## rbsB – D-ribose periplasmic binding protein, Klebsiella pneumoniae

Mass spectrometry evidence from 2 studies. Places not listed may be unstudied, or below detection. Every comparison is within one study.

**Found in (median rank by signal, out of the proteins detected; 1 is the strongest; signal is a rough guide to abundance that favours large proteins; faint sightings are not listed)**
cultured cells [#550 of 1900 (2 studies, 140 to 960)]

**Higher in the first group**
resistant vs sensitive strain, both grown with 5.8 µmol/L PaDBS1R1 — PaDBS1R1-resistant Klebsiella pneumoniae grown in LB medium vs PaDBS1R1-sensitive Klebsiella pneumoniae grown in LB medium — 2.8x (n=3)

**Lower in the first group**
PaDBS1R1 (5.8 µmol/L) vs untreated, in sensitive strain — PaDBS1R1-sensitive Klebsiella pneumoniae grown in LB medium — 2.8x (n=3)